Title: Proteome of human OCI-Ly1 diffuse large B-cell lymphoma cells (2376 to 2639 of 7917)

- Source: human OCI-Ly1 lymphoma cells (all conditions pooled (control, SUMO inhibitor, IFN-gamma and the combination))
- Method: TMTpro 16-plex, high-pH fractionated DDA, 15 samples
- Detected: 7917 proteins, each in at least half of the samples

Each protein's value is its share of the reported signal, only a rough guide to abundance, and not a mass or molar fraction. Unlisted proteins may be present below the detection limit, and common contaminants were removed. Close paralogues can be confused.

2376. SPG7 [0.013%]
2377. GNE [0.013%]
2378. CHCHD4 [0.013%]
2379. POLR3E [0.013%]
2380. ARHGAP30 [0.013%]
2381. METAP1 [0.013%]
2382. MTX1 [0.013%]
2383. RPL27 [0.013%]
2384. H1-4 [0.013%]
2385. DDOST [0.013%]
2386. CCDC90B [0.013%]
2387. AKR7A2 [0.013%]
2388. TWF1 [0.013%]
2389. ASPSCR1 [0.013%]
2390. HELZ [0.013%]
2391. SAAL1 [0.013%]
2392. ALCAM [0.013%]
2393. GTF2B [0.013%]
2394. DHPS [0.013%]
2395. TOR1AIP1 [0.013%]
2396. MESD [0.013%]
2397. RANBP3 [0.013%]
2398. BAG2 [0.013%]
2399. WDR5 [0.013%]
2400. SETD1A [0.013%]
2401. GTPBP1 [0.013%]
2402. PTPN6 [0.013%]
2403. SUMO1 [0.013%]
2404. PRKACB [0.013%]
2405. KIF3A [0.013%]
2406. SQLE [0.013%]
2407. COX5B [0.013%]
2408. AAAS [0.013%]
2409. OGFR [0.013%]
2410. MYO9A [0.013%]
2411. ZRANB2 [0.013%]
2412. RBBP5 [0.013%]
2413. TATDN1 [0.013%]
2414. ATL2 [0.013%]
2415. GGA1 [0.013%]
2416. USP25 [0.013%]
2417. PRR14L [0.013%]
2418. UPF3B [0.012%]
2419. RP2 [0.012%]
2420. POLR2E [0.012%]
2421. CDKN2AIP [0.012%]
2422. BRD2 [0.012%]
2423. PYCR3 [0.012%]
2424. F11R [0.012%]
2425. ISG20 [0.012%]
2426. PHAX [0.012%]
2427. PDPR [0.012%]
2428. PHF6 [0.012%]
2429. POM121 [0.012%]
2430. UBQLN1 [0.012%]
2431. SEL1L [0.012%]
2432. NCLN [0.012%]
2433. TRAPPC8 [0.012%]
2434. PIH1D1 [0.012%]
2435. RINT1 [0.012%]
2436. CARMIL1 [0.012%]
2437. GTF2E1 [0.012%]
2438. FYTTD1 [0.012%]
2439. UROD [0.012%]
2440. NT5DC1 [0.012%]
2441. CWC27 [0.012%]
2442. VPS52 [0.012%]
2443. ETFDH [0.012%]
2444. TCL1A [0.012%]
2445. NCOA7 [0.012%]
2446. GATB [0.012%]
2447. DDX59 [0.012%]
2448. MRPS34 [0.012%]
2449. LDLR [0.012%]
2450. TDP1 [0.012%]
2451. MRPS35 [0.012%]
2452. PLEKHG1 [0.012%]
2453. ANKRD28 [0.012%]
2454. GCA [0.012%]
2455. OAS1 [0.012%]
2456. RTF2 [0.012%]
2457. TAF5 [0.012%]
2458. FAR1 [0.012%]
2459. MRPL3 [0.012%]
2460. NMD3 [0.012%]
2461. UBFD1 [0.012%]
2462. NUP37 [0.012%]
2463. IKBIP [0.012%]
2464. FGD3 [0.012%]
2465. BTAF1 [0.012%]
2466. NHLRC2 [0.012%]
2467. DCPS [0.012%]
2468. TLK2 [0.012%]
2469. APAF1 [0.012%]
2470. MRM3 [0.012%]
2471. MIOS [0.012%]
2472. MAP2K3 [0.012%]
2473. DCP1A [0.012%]
2474. KNOP1 [0.012%]
2475. XAF1 [0.012%]
2476. PEG10 [0.012%]
2477. CLTA [0.012%]
2478. ABHD16A [0.012%]
2479. ERH [0.012%]
2480. SHCBP1 [0.012%]
2481. SDF2L1 [0.012%]
2482. TBC1D2B [0.012%]
2483. TRIM21 [0.012%]
2484. NBR1 [0.012%]
2485. ARF6 [0.012%]
2486. UBE2T [0.012%]
2487. PQBP1 [0.012%]
2488. MBD2 [0.012%]
2489. CDCA2 [0.012%]
2490. NDUFB10 [0.012%]
2491. CCDC124 [0.012%]
2492. PPP1R21 [0.012%]
2493. MRPL39 [0.012%]
2494. ZNF622 [0.012%]
2495. VPS41 [0.012%]
2496. SMAD4 [0.012%]
2497. ECT2 [0.012%]
2498. CETN3 [0.012%]
2499. RNASET2 [0.012%]
2500. FMR1 [0.012%]
2501. BCKDHB [0.012%]
2502. NDUFA8 [0.012%]
2503. SDF4 [0.012%]
2504. CSNK1A1 [0.012%]
2505. EXOC7 [0.012%]
2506. REXO4 [0.012%]
2507. BUD31 [0.012%]
2508. NBEAL2 [0.012%]
2509. MAPK3 [0.012%]
2510. TRMU [0.012%]
2511. PRORP [0.012%]
2512. OSGEP [0.012%]
2513. DYNC1LI2 [0.012%]
2514. RPL38 [0.012%]
2515. HEXA [0.012%]
2516. SHMT1 [0.012%]
2517. PRKD2 [0.012%]
2518. UBE2N/UBE2NL [0.012%]
2519. PPP2R5E [0.012%]
2520. DCAF13 [0.012%]
2521. SPTLC1 [0.012%]
2522. ATG5 [0.012%]
2523. RPS21 [0.012%]
2524. UBE3C [0.012%]
2525. INTS14 [0.012%]
2526. TAMM41 [0.012%]
2527. PLEKHF2 [0.012%]
2528. ADPRS [0.012%]
2529. RAB10 [0.012%]
2530. IST1 [0.012%]
2531. NKTR [0.012%]
2532. KANSL3 [0.012%]
2533. KPNA6 [0.012%]
2534. DICER1 [0.012%]
2535. HSF1 [0.012%]
2536. APOL3 [0.012%]
2537. MRPS25 [0.012%]
2538. NENF [0.012%]
2539. PRDM10 [0.012%]
2540. TAOK3 [0.012%]
2541. TARDBP [0.012%]
2542. MRPL44 [0.012%]
2543. PNO1 [0.012%]
2544. LRSAM1 [0.012%]
2545. VPS4B [0.012%]
2546. MIPEP [0.012%]
2547. MPG [0.012%]
2548. PBK [0.012%]
2549. GTF3C3 [0.012%]
2550. WDR76 [0.012%]
2551. PDCD6 [0.012%]
2552. XPO6 [0.012%]
2553. NSMCE3 [0.012%]
2554. ARHGAP15 [0.012%]
2555. GGA3 [0.012%]
2556. NSUN6 [0.012%]
2557. RNASEH2C [0.012%]
2558. TAF1 [0.012%]
2559. ANKZF1 [0.012%]
2560. GSE1 [0.012%]
2561. HDAC2 [0.012%]
2562. CASP3 [0.012%]
2563. MRPS26 [0.012%]
2564. DIMT1 [0.012%]
2565. YKT6 [0.012%]
2566. OTULIN [0.012%]
2567. PDPK1/PDPK2P [0.012%]
2568. RPAP1 [0.012%]
2569. RPL18A [0.012%]
2570. LEO1 [0.012%]
2571. EIF6 [0.012%]
2572. POLD2 [0.012%]
2573. TOE1 [0.012%]
2574. CIZ1 [0.012%]
2575. H2AC14/H2AC12/H2AC6/… [0.012%]
2576. AAGAB [0.012%]
2577. CFAP298 [0.012%]
2578. GSK3B [0.012%]
2579. IGBP1 [0.012%]
2580. CARD11 [0.012%]
2581. MRPL47 [0.012%]
2582. NF1 [0.012%]
2583. PCYT2 [0.012%]
2584. SEPHS1 [0.012%]
2585. TGOLN2 [0.011%]
2586. FMNL1 [0.011%]
2587. AURKA [0.011%]
2588. SOD2 [0.011%]
2589. ZFYVE16 [0.011%]
2590. DDX28 [0.011%]
2591. SMAP2 [0.011%]
2592. ECI1 [0.011%]
2593. GPS1 [0.011%]
2594. RPL27A [0.011%]
2595. CPSF7 [0.011%]
2596. SMPD4 [0.011%]
2597. TSG101 [0.011%]
2598. FAM98A [0.011%]
2599. ZNF532 [0.011%]
2600. RARS2 [0.011%]
2601. SLC25A6 [0.011%]
2602. CD79B [0.011%]
2603. RIOX2 [0.011%]
2604. FLAD1 [0.011%]
2605. MIER1 [0.011%]
2606. CARM1 [0.011%]
2607. AFTPH [0.011%]
2608. PSMD8 [0.011%]
2609. CNOT4 [0.011%]
2610. LEMD2 [0.011%]
2611. GABPA [0.011%]
2612. PFDN2 [0.011%]
2613. SLC25A4 [0.011%]
2614. LGALS1 [0.011%]
2615. UHRF2 [0.011%]
2616. KLHDC4 [0.011%]
2617. MYD88 [0.011%]
2618. ORC4 [0.011%]
2619. GTF2F1 [0.011%]
2620. METTL2B [0.011%]
2621. PRKAA1 [0.011%]
2622. GABARAPL2 [0.011%]
2623. NCDN [0.011%]
2624. METTL3 [0.011%]
2625. ATP6V0A2 [0.011%]
2626. COA7 [0.011%]
2627. TMX3 [0.011%]
2628. BEND3 [0.011%]
2629. BBX [0.011%]
2630. MASTL [0.011%]
2631. MARF1 [0.011%]
2632. CAAP1 [0.011%]
2633. PTRHD1 [0.011%]
2634. VRK2 [0.011%]
2635. NDUFAF7 [0.011%]
2636. AACS [0.011%]
2637. MRPS27 [0.011%]
2638. PPAN [0.011%]
2639. QTRT1 [0.011%]